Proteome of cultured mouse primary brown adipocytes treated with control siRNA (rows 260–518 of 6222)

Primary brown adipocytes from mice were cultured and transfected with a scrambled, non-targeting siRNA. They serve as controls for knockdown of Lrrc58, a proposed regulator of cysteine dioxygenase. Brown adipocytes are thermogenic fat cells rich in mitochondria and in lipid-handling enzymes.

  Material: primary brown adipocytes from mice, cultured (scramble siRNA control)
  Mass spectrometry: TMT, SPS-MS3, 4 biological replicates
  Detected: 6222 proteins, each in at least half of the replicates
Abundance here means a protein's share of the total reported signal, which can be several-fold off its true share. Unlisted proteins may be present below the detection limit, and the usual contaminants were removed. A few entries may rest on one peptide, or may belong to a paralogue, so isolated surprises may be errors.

  Lamc1 — 0.062%
  Psmc4 — 0.062%
  Vars1 — 0.062%
  Numa1 — 0.062%
  Aldh9a1 — 0.062%
  Uqcrc1 — 0.062%
  Tubb4b — 0.061%
  Nars1 — 0.061%
  Park7 — 0.061%
  Vps13a — 0.061%
  Psma1 — 0.061%
  Aldoc — 0.06%
  Tomm70 — 0.06%
  Ahcyl2 — 0.06%
  Hnrnpl — 0.06%
  Atp5f1c — 0.06%
  Syne2 — 0.06%
  Wars1 — 0.059%
  Dhx15 — 0.059%
  Col12a1 — 0.059%
  Naa15 — 0.059%
  Rpl24 — 0.058%
  Cpt2 — 0.058%
  Abce1 — 0.058%
  Adh1 — 0.058%
  Rpl4 — 0.058%
  Fkbp4 — 0.058%
  Arf3 — 0.058%
  Ldhb — 0.058%
  Ppa2 — 0.058%
  Nedd4 — 0.058%
  Dennd4c — 0.057%
  Sorbs1 — 0.057%
  Xpo1 — 0.057%
  Gtf2i — 0.057%
  Tars1 — 0.057%
  Pdhx — 0.057%
  Got2 — 0.057%
  Iars2 — 0.056%
  Sec63 — 0.056%
  Ak3 — 0.056%
  Hsd17b4 — 0.056%
  Glg1 — 0.056%
  Ehhadh — 0.056%
  Qars1 — 0.056%
  Cox4i1 — 0.056%
  Idh2 — 0.055%
  Acox1 — 0.055%
  Gmps — 0.055%
  Lap3 — 0.055%
  Gsto1 — 0.055%
  Adh5 — 0.055%
  Ddx21 — 0.055%
  Phb2 — 0.055%
  Pabpc1 — 0.055%
  Shmt2 — 0.055%
  Atp1a1 — 0.054%
  Vapa — 0.054%
  Rpn1 — 0.054%
  Cars1 — 0.054%
  Msn — 0.054%
  Col6a2 — 0.054%
  Decr1 — 0.054%
  Atp5pb — 0.054%
  Acot9 — 0.054%
  Tgm2 — 0.054%
  Pccb — 0.054%
  Prdx5 — 0.054%
  Glod4 — 0.053%
  Prrc2c — 0.053%
  Ugp2 — 0.053%
  Gsn — 0.053%
  Ndufa10 — 0.053%
  Phgdh — 0.053%
  Hsph1 — 0.053%
  Syncrip — 0.053%
  Pygl — 0.053%
  Samm50 — 0.053%
  Nup205 — 0.052%
  Prdx6 — 0.052%
  Nomo1 — 0.052%
  Nln — 0.052%
  Aacs — 0.052%
  Cspg4 — 0.052%
  Eif3d — 0.052%
  Tcp1 — 0.052%
  Gbf1 — 0.052%
  Pck1 — 0.052%
  Ilk — 0.052%
  Mvp — 0.052%
  Selenbp1 — 0.052%
  Timm44 — 0.052%
  Eftud2 — 0.052%
  Actn1 — 0.052%
  Prkar2b — 0.051%
  Suclg2 — 0.051%
  Bag3 — 0.051%
  Eif3c — 0.051%
  Lmnb1 — 0.051%
  Rpl7a — 0.051%
  Birc6 — 0.051%
  Nme1 — 0.051%
  Cct7 — 0.051%
  Wdr1 — 0.051%
  Rps10 — 0.051%
  Ap3b1 — 0.051%
  Atl3 — 0.051%
  Atp6v1b2 — 0.05%
  Calu — 0.05%
  Rpsa — 0.05%
  Ndufv3 — 0.05%
  Psmc3 — 0.05%
  Esyt1 — 0.05%
  Ide — 0.05%
  Mars1 — 0.05%
  Mrps9 — 0.05%
  Cfl2 — 0.05%
  Itpr1 — 0.049%
  Snd1 — 0.049%
  Npm1 — 0.049%
  Ascc3 — 0.049%
  Hnrnpm — 0.049%
  Gk — 0.049%
  Kars1 — 0.049%
  Pa2g4 — 0.049%
  Coq8a — 0.049%
  Col1a1 — 0.049%
  Akr1a1 — 0.049%
  Nup98 — 0.049%
  Mfge8 — 0.049%
  Gys1 — 0.048%
  Rpl17 — 0.048%
  Idh3g — 0.048%
  Chd4 — 0.048%
  Gapvd1 — 0.048%
  Spag9 — 0.048%
  Aldh1l2 — 0.048%
  Cast — 0.048%
  Dctn1 — 0.048%
  Psmd12 — 0.048%
  Hadh — 0.047%
  Xpo7 — 0.047%
  Smc1a — 0.047%
  Apip — 0.047%
  Cse1l — 0.047%
  Rtn4 — 0.047%
  Sec31a — 0.047%
  Ehd1 — 0.047%
  Ptcd3 — 0.047%
  Tpi1 — 0.047%
  Strap — 0.047%
  Pfkm — 0.047%
  Pnpt1 — 0.047%
  Ppp2r1a — 0.047%
  Tagln — 0.047%
  Rpl3 — 0.047%
  Psmc1 — 0.047%
  Cnot1 — 0.047%
  Uso1 — 0.047%
  Tns1 — 0.046%
  Rps2 — 0.046%
  Clybl — 0.046%
  Grpel1 — 0.046%
  Mccc1 — 0.046%
  Hibch — 0.046%
  Ap3d1 — 0.046%
  Sf3b3 — 0.046%
  Slc25a3 — 0.046%
  Pfkfb1 — 0.046%
  Cct4 — 0.046%
  Ola1 — 0.046%
  Gdi1 — 0.046%
  Ndufs2 — 0.045%
  Caprin1 — 0.045%
  Pds5b — 0.045%
  Eif5 — 0.045%
  Atic — 0.045%
  Cobll1 — 0.045%
  Pdia6 — 0.045%
  Anxa4 — 0.045%
  Rps27a — 0.045%
  Rars1 — 0.045%
  Fkbp9 — 0.045%
  Nsun2 — 0.045%
  Thrap3 — 0.045%
  Akt2 — 0.045%
  Top1 — 0.045%
  Lta4h — 0.044%
  Smarca5 — 0.044%
  Nup214 — 0.044%
  Atad3a — 0.044%
  Usp47 — 0.044%
  Eif3l — 0.044%
  Acad11 — 0.044%
  Dpp3 — 0.044%
  Itpr2 — 0.044%
  Coro7 — 0.044%
  FAM120A — 0.044%
  Atp6v1a — 0.044%
  Trip11 — 0.044%
  Rpl10 — 0.044%
  Dhrs1 — 0.044%
  Tcof1 — 0.043%
  Sugt1 — 0.043%
  Ddah1 — 0.043%
  Myof — 0.043%
  Prkcsh — 0.043%
  Ppp2r1b — 0.043%
  Anxa1 — 0.043%
  Hspa4l — 0.043%
  Niban1 — 0.043%
  Hspe1 — 0.043%
  Lrrfip1 — 0.043%
  Gfpt1 — 0.043%
  Dpysl2 — 0.043%
  Slc25a1 — 0.043%
  Ywhag — 0.043%
  Cav1 — 0.042%
  Hnrnpk — 0.042%
  Akap1 — 0.042%
  Ap1g1 — 0.042%
  Rack1 — 0.042%
  Hars1 — 0.042%
  Qdpr — 0.042%
  Osbp — 0.042%
  Arfgef2 — 0.042%
  Psme1 — 0.042%
  Srp54 — 0.042%
  Smc3 — 0.042%
  Nono — 0.042%
  Gbe1 — 0.042%
  Itga6 — 0.042%
  Bckdha — 0.042%
  Dysf — 0.042%
  Uba2 — 0.042%
  Map2k2 — 0.042%
  Cops4 — 0.042%
  Pdcd6ip — 0.042%
  Acsf2 — 0.041%
  Lama4 — 0.041%
  Cpt1b — 0.041%
  Mipep — 0.041%
  Ssb — 0.041%
  Igf2bp2 — 0.041%
  Ap2m1 — 0.041%
  Mlec — 0.041%
  Hmgn5 — 0.041%
  Mthfd1l — 0.041%
  Lonp2 — 0.041%
  Fscn1 — 0.041%
  P4ha1 — 0.041%
  Usp7 — 0.041%
  Nckap1 — 0.041%
  Gphn — 0.041%
  Fech — 0.041%
  Arhgdia — 0.041%
  Ap2a1 — 0.041%
  Ca3 — 0.041%
  Dnajc3 — 0.04%